GPCPD1 – Glycerophosphocholine phosphodiesterase GPCPD1, Homo sapiens

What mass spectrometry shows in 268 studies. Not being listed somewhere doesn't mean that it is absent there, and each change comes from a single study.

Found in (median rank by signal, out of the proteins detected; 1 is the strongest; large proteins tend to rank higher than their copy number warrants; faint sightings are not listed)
bone marrow reticulocytes — #540 of 1700 (1 study)
blood platelets — #1300 of 4100 (1 study)
reticulocytes — #730 of 1200 (1 study)
OCI-Ly1 cells — #1900 of 7900 (1 study)
1321N1 cells — #2500 of 11000 (1 study)
HMy2.C1R cells — #2100 of 7700 (1 study)
iPSC-derived neuronal cells — #2100 of 7600 (1 study)
pleura — #1800 of 5500 (1 study)
iPSC-derived midbrain progenitor cells — #2100 of 6700 (1 study)
sputum — #1300 of 2600 (1 study)
platelets — #1500 of 3500 (3 studies, 1300 to 2200)
A549 cells (Homo sapiens with Simian adenovirus Y25 with Severe acute respiratory syndrome coronavirus 2) — #2300 of 6400 (1 study)
induced neurons — #2600 of 7600 (3 studies, 1300 to 3200)
tear fluid — #1700 of 3100 (3 studies, 1700 to 2100)
soleus muscle — #2300 of 5800 (1 study)
D283 Med cells — #3000 of 9600 (1 study)
blood neutrophils — #2000 of 4200 (4 studies, 1500 to 2400)
blastocyst — #2300 of 5800 (1 study)
neutrophils — #1900 of 3900 (2 studies, 1300 to 2600)
bronchoalveolar lavage fluid — #2100 of 4600 (1 study)
GP2d cells — #2600 of 6700 (1 study)
Flp-In 293 cells — #2800 of 7700 (1 study)
monocyte-derived macrophages — #2500 of 5700 (3 studies, 2100 to 3300)
white matter — #2700 of 6900 (1 study)
gingival crevicular fluid (Homo sapiens with microbial community) — #1600 of 2500 (1 study)
iPSC-derived retinal pigment epithelium — #2900 of 7600 (1 study)
A549 cells (Homo sapiens with Influenza A virus) — #3300 of 8800 (2 studies, 2200 to 4400)
cortical organoids — #2100 of 3400 (1 study)
cancer cell lines — #3100 of 7300 (1 study)
GSC456 glioblastoma stem cells — #3000 of 7000 (1 study)
HAP1 cells — #3000 of 7100 (10 studies, middle half 2400 to 3700)
cholangiocytes — #3200 of 7500 (1 study)
MRC-5 cells — #2800 of 5900 (1 study)
blood — #2200 of 3400 (1 study)
lung adenocarcinoma cells — #3200 of 7100 (2 studies, 2200 to 4200)
trophectoderm-like cells — #3500 of 8600 (1 study)
midbrain organoids — #3000 of 6300 (1 study)
SK-MEL-28 cells — #4000 of 11000 (1 study)
MRC-5 cells (Homo sapiens with Simian adenovirus Y25 with Severe acute respiratory syndrome coronavirus 2) — #3000 of 5900 (1 study)
mesenchymal stem cells — #3200 of 6900 (2 studies, 2600 to 3900)
substantia nigra — #2800 of 5200 (1 study)
cultured breast cell line — #3300 of 6900 (1 study)
CD34+ hematopoietic stem/progenitor cells — #3300 of 7000 (1 study)
Kasumi-1 cells — #2600 of 4200 (1 study)
mammary xenograft tumor (Homo sapiens with Mus musculus) — #3700 of 8300 (1 study)
skin organoid epidermis — #3400 of 7100 (1 study)
microglia — #3500 of 7200 (1 study)
SEM cells — #3700 of 8100 (1 study)
MV4-11 cells — #3500 of 7000 (4 studies, 3300 to 5500)
prefrontal cortex — #3900 of 8500 (1 study)
lung — #4200 of 9800 (2 studies, 3900 to 4500)
fibroblasts — #3600 of 7300 (1 study)
A2780 cells — #3600 of 7300 (1 study)
U937 cells — #3600 of 7300 (1 study)
choroid plexus organoids — #3400 of 6300 (1 study)
OCI-AML3 cells — #2800 of 4300 (1 study)
NCI-H292 cells — #3300 of 6000 (1 study)
fibroblasts (Homo sapiens with Murine respirovirus) — #3700 of 7300 (1 study)
testis — #3300 of 5700 (1 study)
K562 cells — #3700 of 7300 (7 studies, 3000 to 4900)
MM.1S cells — #3500 of 6400 (6 studies, 3000 to 4500)
cerebral cortex — #3500 of 6200 (2 studies, 3200 to 3700)
organotypic epidermis — #3600 of 6700 (1 study)
HEK293 cells — #3800 of 7400 (12 studies, middle half 3200 to 4400)
HFFF-TERT fibroblasts (Homo sapiens with human cytomegalovirus) — #3800 of 7300 (1 study)
THP-1 cells — #3500 of 6100 (5 studies, 2600 to 4800)
TT cells — #4000 of 8100 (1 study)
naive pluripotent stem cells — #2900 of 4300 (1 study)
MDA-MB-468 cells — #4600 of 11000 (1 study)
A549 cells — #3800 of 7300 (13 studies, middle half 3000 to 4600)
bone marrow mesenchymal stem cells — #3800 of 7100 (1 study)
iPSC-derived astrocytes (Homo sapiens with JC polyomavirus) — #3900 of 7600 (1 study)
peripheral blood mononuclear cells — #3600 of 6300 (3 studies, 3000 to 3800)
HL-60 cells — #3500 of 5900 (1 study)
iPSC-derived microglia — #3800 of 6700 (2 studies, 3200 to 4300)
MFM223 and MDA-MB-231 cells — #3800 of 6900 (1 study)
Huh7 cells (Homo sapiens with MERS coronavirus) — #3800 of 6900 (1 study)
cerebral organoids — #4000 of 7500 (3 studies, 3300 to 5000)
AML cells — #3800 of 6600 (1 study)
PC-3 cells — #4100 of 7900 (2 studies, 4000 to 4300)
iPSC-derived astrocytes — #3900 of 6900 (2 studies, 3500 to 4200)
bronchial epithelial cells (Homo sapiens with Severe acute respiratory syndrome coronavirus 2) — #3400 of 5400 (1 study)
neural stem cells — #4300 of 8400 (2 studies, 4100 to 4500)
RKO cells — #4000 of 7100 (4 studies, 2900 to 4500)
K029A cells — #3800 of 6600 (1 study)
kidney tubular epithelial cells — #4500 of 9200 (1 study)
Ishikawa cells — #3900 of 6800 (1 study)
placenta barrier model — #4000 of 7000 (1 study)
iPSC-derived neural cells — #4300 of 8300 (1 study)
HEK293T cells — #4100 of 7400 (11 studies, middle half 3100 to 4700)
MOLM-13 cells — #4200 of 7600 (2 studies, 2700 to 5600)
LNCaP cells — #4200 of 7700 (2 studies, 3200 to 5200)
NALM-6 cells — #4300 of 8100 (1 study)
SUM159PT cells — #4000 of 6800 (2 studies, 3600 to 4300)
A549-ACE2 cells (Homo sapiens with Severe acute respiratory syndrome coronavirus 2) — #3800 of 6300 (1 study)
aortic smooth muscle cells — #3500 of 5300 (1 study)
Huh7 cells — #4400 of 8200 (5 studies, 1600 to 4900)
TEX cells — #4000 of 6800 (1 study)
osteoblasts — #4100 of 7100 (1 study)
LS1034 cells — #4300 of 7900 (1 study)
PSN1 cells — #4600 of 8900 (1 study)
vertebra bone marrow — #3700 of 5400 (1 study)
KBM-7 cells — #4300 of 7500 (1 study)
neural progenitor cells — #4300 of 7500 (2 studies, 4100 to 4500)
2-cell embryo — #3900 of 6100 (1 study)
SIG-M5 cells — #3800 of 5800 (1 study)
induced pluripotent stem cells — #4500 of 7900 (6 studies, 4000 to 5400)
giant cell tumor of bone cells — #4200 of 7000 (1 study)
pelvis bone marrow — #3800 of 5500 (1 study)
iPSC-derived macrophages — #4300 of 7200 (2 studies, 3600 to 5100)
A549-ACE2 cells — #4100 of 6300 (1 study)
iPSC-derived neurons — #4600 of 8100 (3 studies, 4400 to 4900)
NCI-H660 cells — #5000 of 9500 (1 study)
HCT116 cells — #4600 of 7800 (7 studies, 2800 to 5300)
dermal fibroblasts — #3900 of 5700 (1 study)
iPSC-derived dopaminergic neurons — #4900 of 8800 (1 study)
Ramos cells — #4200 of 6600 (3 studies, 2300 to 4700)
retinal pigment epithelium — #4400 of 7100 (1 study)
bone marrow plasma cells — #4100 of 5900 (1 study)
mesangial cells — #4400 of 6800 (1 study)
A549-hACE2 cells (Homo sapiens with Severe acute respiratory syndrome coronavirus 2) — #4400 of 6700 (1 study)
LS180 cells — #5700 of 11000 (1 study)
A549-hACE2 cells — #4500 of 6700 (1 study)
Merkel cell carcinoma xenograft tumor (Homo sapiens with Mus musculus) — #5600 of 11000 (1 study)
HUVEC — #5000 of 8500 (1 study)
HFFF-TERT fibroblasts — #4600 of 6900 (2 studies, 3700 to 5400)
iPSC-derived endothelial cells — #4500 of 6700 (1 study)
glioma stem cells — #5100 of 8500 (2 studies, 3300 to 6900)
ovarian tumor — #4800 of 7300 (3 studies, 3900 to 5800)
Flp-In T-REx 293 cells — #5100 of 8300 (1 study)
SK-N-BE(2) cells — #4900 of 7600 (1 study)
HFFF-TERT fibroblasts (Homo sapiens with Vaccinia virus) — #4700 of 6900 (2 studies, 4000 to 5500)
HEK293 Flp-In cells — #5200 of 8400 (1 study)
SW1463 cells — #5300 of 8600 (1 study)
leukemic stem/progenitor cells — #5100 of 7800 (1 study)
foreskin fibroblasts — #5400 of 9000 (1 study)
liver endothelial cells — #5300 of 8400 (1 study)
A375 cells — #5500 of 9000 (1 study)
hESC-derived organoids — #4900 of 7200 (1 study)
SNU-C5 cells (Homo sapiens with Escherichia coli) — #5500 of 9100 (1 study)
embryoid bodies — #5600 of 9000 (1 study)
SNU-C5 cells — #5200 of 8000 (1 study)
T-ALL cells — #5100 of 7500 (1 study)
glioblastoma — #5300 of 8300 (2 studies, 4200 to 6500)
lentoid bodies — #5500 of 8700 (1 study)
Huh7 cells (Homo sapiens with Severe acute respiratory syndrome coronavirus 2) — #5100 of 7600 (1 study)
embryonic stem cells — #5700 of 9300 (2 studies, 5400 to 5900)
iPSC-derived cardiomyocytes — #6200 of 11000 (1 study)
aortic endothelial cells — #5500 of 8600 (1 study)
HT-1080 cells — #5500 of 8500 (2 studies, 5300 to 5600)
HT-29 cells — #5100 of 7500 (1 study)
pancreatic tumor — #5400 of 8200 (2 studies, 5100 to 5700)
lymphoma cell lines — #5700 of 9100 (1 study)
BT-549 cells — #5200 of 7500 (1 study)
colorectal tumor — #5400 of 8000 (2 studies, 4300 to 6500)
NCI-H929 cells — #5600 of 8500 (1 study)
U2OS cells — #5400 of 8000 (2 studies, 5100 to 5800)
MDA-MB-231 cells — #5900 of 9500 (2 studies, 5800 to 6000)
T-REx-293 cells — #5800 of 8900 (1 study)
lung endothelial cells — #5700 of 8500 (1 study)
cardiac endothelial cells — #5700 of 8400 (1 study)
brain endothelial cells — #5800 of 8500 (1 study)
blood outgrowth endothelial cells — #5800 of 8300 (1 study)

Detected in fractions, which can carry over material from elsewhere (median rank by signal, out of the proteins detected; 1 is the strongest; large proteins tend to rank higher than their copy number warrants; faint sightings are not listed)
IMR-90 cells, soluble fraction — #530 of 7100 (1 study)
Huh7 cells, cytoplasm — #1600 of 5700 (1 study)

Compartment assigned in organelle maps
cytosol — NCI-H2009 cells, Flp-In 293 cells, HEK293 cells, iNeurons, A549 cells

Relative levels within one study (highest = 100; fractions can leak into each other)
pleura cancer cell lines 100, thyroid cancer cells 94, soft tissue cancer cell lines 67, haematopoietic and lymphoid cancer cell lines 59, down to ovary cancer cell lines 28
HCC1954 cells 100, SK-BR-3 cells 95, HCC1569 cells 50, HCC1937 cells 42, down to MCF7 cells 30
HCC1419 cells 100, CAL-51 cells 87, SUM149PT cells 78, BT-20 cells 75, down to HCC1143 cells 44
SUM185PE cells 100, MDA-MB-231 cells 41, MDA-MB-468 cells 29, MDA-MB-453 cells 29, down to HCC1937 cells 21
MOLM-13 cells 100, MM1 cells 71, THP-1 cells 57, MV4-11 cells 47, down to KG-1 cells 7
SH-4 cells 100, SK-MEL-3 cells 39, RPMI-7951 cells 37, SK-MEL-1 cells 24, down to G-361 cells 5
CCRF-SB cells 100, COG-LL-356h cells 48, SUP-B15 cells 47, KOPN-8 cells 42, down to MOLT-14 cells 13
bone marrow reticulocytes 100, reticulocytes 29
fractions of neural stem cells: cytosol 100, whole 91, nucleus 20

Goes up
gemcitabine plus JNK-IN-8 vs gemcitabine alone — human A375 melanoma cells — 1.7× (n=3)
influenza A virus infection (18 h) vs mock — human A549 cells — 1.6× (n=3)
osteogenic induction for 14 days vs growth medium (day 0), mock control cells — human ASC/TERT1 adipose-derived mesenchymal stem cells carrying an empty vector — 1.9× (n=3)
EBV infection (2 days) vs uninfected — primary B cells isolated from human peripheral blood and cultured — 1.9× (n=3)
EBV infection (4 days) vs uninfected — primary B cells isolated from human peripheral blood and cultured — 2.2× (n=3)
EBV infection (7 days) vs uninfected — primary B cells isolated from human peripheral blood and cultured — 1.5× (n=3)
bone marrow (immature) reticulocytes vs circulating reticulocytes — human bone marrow reticulocytes vs human circulating reticulocytes isolated from peripheral blood — 3.4× (n=4)
prototypic OROV BeAn infection vs mock — brain organoids derived from human induced pluripotent stem cells — 2.3× (n=3)
novel reassortant OROV infection vs mock — brain organoids derived from human induced pluripotent stem cells — 1.9× (n=3)
day 43 vs day 0 of differentiation — human cerebral organoids derived from stem cells — 1.8× (n=4)
Torin vs DMSO — cultured human cells (FamC set) — 1.3× (n=4)
embryoid bodies vs iPSCs — embryoid bodies differentiated from human hi12 iPSCs vs human hi12 induced pluripotent stem cells — 1.9× (n=3)
embryoid body differentiation vs undifferentiated stem cells — embryoid bodies differentiated from human HS980 embryonic stem cells vs human HS980 embryonic stem cells — 1.4× (n=3)
late basophilic stage vs proerythroblast/early basophilic stage — FACS-sorted erythroid cells from in vitro differentiation of human CD34+ hematopoietic stem and progenitor cells — 1.5× (n=4)
polychromatophilic stage vs late basophilic stage — FACS-sorted erythroid cells from in vitro differentiation of human CD34+ hematopoietic stem and progenitor cells — 2.1× (n=4)
orthochromatic stage vs polychromatophilic stage — FACS-sorted erythroid cells from in vitro differentiation of human CD34+ hematopoietic stem and progenitor cells — 2.8× (n=4)
TM9SF2 knockdown vs non-targeting shRNA control — human H460 lung cancer cells — 1.6× (n=3)
NDUFAF1 knockout vs wild type — human HEK293T cells — 1.7× (n=3)
NDUFAF4 knockout vs wild type — human HEK293T cells — 1.6× (n=3)
NDUFB3 knockout vs wild type — human HEK293T cells — 1.8× (n=3)
NDUFS2 knockout vs wild type — human HEK293T cells — 1.6× (n=3)
day 11 vs day 7 of culture — human hematopoietic stem cells cultured ex vivo — quantified only in Day 11 (n=4)
PNPLA3-I148M vs wild-type PNPLA3 — human Hep3B hepatoma cells with endogenous PNPLA3 (HiBiT-tagged) — 1.4× (n=8)
diclofenac plus interleukin-6 vs interleukin-6 alone — human HepG2 hepatoma cells — 2.1× (n=3)
diclofenac vs DMSO vehicle — human HepG2 hepatoma cells — 2.1× (n=3)
Ngn2-induced neurons (18 days) vs hiPSCs — human hiPSC-derived Ngn2-induced neurons vs human hiPSCs — 2.5× (n=2)
day 1 vs day 0 of neuronal differentiation — H9 human embryonic stem cells differentiating into induced neurons by NGN2 induction — 1.8× (n=2)
day 2 vs day 0 of neuronal differentiation — H9 human embryonic stem cells differentiating into induced neurons by NGN2 induction — 2.5× (n=2)
day 4 vs day 0 of neuronal differentiation — H9 human embryonic stem cells differentiating into induced neurons by NGN2 induction — 11× (n=2)
day 6 vs day 0 of neuronal differentiation — H9 human embryonic stem cells differentiating into induced neurons by NGN2 induction — 12× (n=2); this study has 3 more such comparisons
day 7 of neuronal induction vs undifferentiated iPSCs — human iPSC-derived cells carrying doxycycline-inducible NGN2, cultured feeder-free — 2.6× (n=3)
day 14 of neuronal induction vs undifferentiated iPSCs — human iPSC-derived cells carrying doxycycline-inducible NGN2, cultured feeder-free — 1.8× (n=3)
iPSC 201B7 vs parental dermal fibroblasts — human induced pluripotent stem cells 201B7 vs human dermal fibroblasts HDF1388 in culture — 1.8× (n=3)
LPS (24 h) vs unstimulated — human iPSC-derived macrophages (KOLF2 line) differentiated in culture — 1.6× (n=3)
day 3 of neuronal differentiation vs undifferentiated iPSCs — human KOLF2.1J iPSCs differentiated into neurons in culture — 4.3× (n=5)
day 7 of neuronal differentiation vs undifferentiated iPSCs — human KOLF2.1J iPSCs differentiated into neurons in culture — 2.3× (n=5)
day 10 of neuronal differentiation vs undifferentiated iPSCs — human KOLF2.1J iPSCs differentiated into neurons in culture — 2.5× (n=5)
day 14 of neuronal differentiation vs undifferentiated iPSCs — human KOLF2.1J iPSCs differentiated into neurons in culture — 1.9× (n=5)
H1N1 (MOI 5, 48 h) vs mock infection — human iPSC-derived (KOLF2.1J) neurons differentiated for 21 days — 1.5× (n=3)
H1N1 (MOI 5, 5 days) vs mock infection — human iPSC-derived (KOLF2.1J) neurons differentiated for 21 days — 2× (n=3)
apical-out suspension culture vs Matrigel culture, both in differentiation medium for 6 days — human jejunal enteroids derived from adult stem cells — 8.7× (n=4)
chronic BRAF-inhibitor resistant vs parental, both DMSO-treated — human K029A melanoma cells — 1.8× (n=3)
imatinib-resistant ImR vs parental K562, both drug-free — human K562 chronic myeloid leukemia cells and their imatinib-resistant derivative ImR — 1.5× (n=4)
LNCaP prostate cancer cells vs benign RWPE-1 cells, both in MEM — human LNCaP prostate cancer cells vs human RWPE-1 benign prostate epithelial cells — 1.8× (n=3)
10 nM R1881 vs ethanol vehicle — human LNCaP cells grown in charcoal-stripped serum medium — 2.2× (n=3)
palbociclib (7 days) vs DMSO, in serum-containing medium — human MDA-MB-231 breast cancer cells — 1.3× (n=2)
M1 polarization (LPS + IFN-gamma) vs M2 polarization (IL-4 + IL-13) — in vitro polarized macrophages derived from blood monocytes of healthy donors — 2.1× (n=3)
compound T (48 h) vs DMSO — human PC3 cells — 2.6× (n=3)
10 µM TBBPA vs DMSO (4 days) — in vitro differentiated human SGBS adipocytes — 2.2× (n=4)
10 µM TCBPA vs DMSO (4 days) — in vitro differentiated human SGBS adipocytes — 2× (n=4)
10 µM TBBPA vs DMSO (8 days) — in vitro differentiated human SGBS adipocytes — 1.5× (n=4)
10 µM TCBPA vs DMSO (8 days) — in vitro differentiated human SGBS adipocytes — 2.3× (n=4)
DOT1L inhibitor plus EZH2 inhibitor vs DMSO — human SU-DHL-6 diffuse large B cell lymphoma cells — 1.6× (n=4)
1 nM R1881 for 28 h vs DMSO — human VCaP prostate cancer cells after 2 days in hormone-deprived medium — 2× (n=3)

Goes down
omipalisib vs DMSO — CT5-3hTERT cancer-associated fibroblast spheroids — 1.6× (n=3)
5 µM FRB44 vs untreated — patient-derived GNS166 glioma stem cells cultured as adherent neural stem cell cultures — 1.8× (n=4)
gefitinib-resistant HCC827/GR vs parental HCC827 — human HCC827 lung adenocarcinoma cells — quantified only in HCC827 parental (n=3)
CB039 (24 h) vs DMSO — human HCT-116 colon cancer cells — 1.7× (n=4)
CB093 (24 h) vs DMSO — human HCT-116 colon cancer cells — 1.6× (n=4)
auxin-induced UPF1 depletion (24 h) vs DMSO — human HCT116 cells with auxin-inducible degron-tagged UPF1 — 1.5× (n=4)
indisulam (24 h) vs DMSO — human HCT116 cells — 2.8× (n=6)
PHD2 and GSTP1 double knockout vs control — human HT29 colorectal cancer cells — 1.5× (n=3)
Inflachromene (5 days) vs untreated — proliferative early-passage human IMR90 lung fibroblasts — 1.6× (n=3)
day 4 of differentiation vs day 0 iPSCs — human Ff-I01 iPSCs differentiated into hepatocyte-like cells in 2D culture — 2× (n=2)
day 7 of differentiation vs day 0 iPSCs — human Ff-I01 iPSCs differentiated into hepatocyte-like cells in 2D culture — 2.9× (n=3)
day 9 of differentiation vs day 0 iPSCs — human Ff-I01 iPSCs differentiated into hepatocyte-like cells in 2D culture — 3.3× (n=3)
day 11 of differentiation vs day 0 iPSCs — human Ff-I01 iPSCs differentiated into hepatocyte-like cells in 2D culture — 2.5× (n=3); this study has 2 more such comparisons
extracellular ORF8 (48 h) vs mock — human monocyte-derived M1 macrophages (M-CSF differentiated, then LPS and IFN-γ for 2 days) — 1.5× (n=3)
JNJ-64619178 plus indisulam (96 h) vs DMSO — human PSN1 pancreatic cancer cells — 2.1× (n=8)
PMA-differentiated M0 macrophages vs undifferentiated THP-1 monocytes — PMA-differentiated human THP-1 macrophages vs human THP-1 cells — 1.6× (n=3)
2% DMSO vs N2B27 medium without DMSO — human naive pluripotent stem cells differentiated in 2D culture toward trophectoderm — 1.5×

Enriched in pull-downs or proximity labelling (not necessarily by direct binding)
APEX2-ULK1 vs APEX2 alone, both with FIP200 siRNA — APEX2 proximity-labelling streptavidin pull-downs from human HEK293 Flp-In T-REx cells — 2.3× (n=3)

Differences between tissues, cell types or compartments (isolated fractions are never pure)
membrane/organelle fraction vs cytosol, resting cells — Homo sapiens CD4+ T cells — 2.6× lower (n=3)
foreskin fibroblasts vs HS980 embryonic stem cells — Homo sapiens — 1.6× higher (n=3)
nuclear fraction vs cytoplasmic fraction — Homo sapiens HEK293F cells — quantified only in cytoplasm input (n=4)
HLE cells vs PH5CH hepatocytes — Homo sapiens — 4.2× higher (n=3)
nucleus vs whole cell input — human neural stem cells — 3.7× lower (n=4)
nucleus vs cytosol — human neural stem cells — 4.5× lower (n=4)

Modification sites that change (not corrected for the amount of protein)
S175 phosphorylation (Q9NPB8): Salmonella infection (2 h) vs uninfected — human HCT116 cells — 1.8× higher (n=3)
S175 phosphorylation (Q9NPB8): Salmonella infection for 2 h vs 30 min — human HCT116 cells — 1.7× higher (n=3)
S175 phosphorylation (Q9NPB8): 4 days vs 0 min of differentiation — human pluripotent stem cells differentiating into cerebral organoids — 1.3× higher (n=4)
S175 phosphorylation (Q9NPB8): 8 days vs 0 min of differentiation — human pluripotent stem cells differentiating into cerebral organoids — 2.8× higher (n=4)
S424 phosphorylation (Q9NPB8): 10% serum (10 min) vs untreated — human ML-1 cells — 9.2× higher (n=4)